## LOC_Os11g34350 (ATP-binding cassette sub-family E member 1, putative, expressed), Oryza sativa

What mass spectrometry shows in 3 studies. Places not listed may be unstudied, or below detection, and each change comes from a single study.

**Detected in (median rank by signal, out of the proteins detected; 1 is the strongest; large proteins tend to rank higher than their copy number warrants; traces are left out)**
* leaf (Oryza sativa with Magnaporthe oryzae); rank 830 of 2300 (1 study)
* anther; rank 850 of 1700 (1 study)
* leaf; rank 3500 of 6600 (2 studies, 890 to 6000)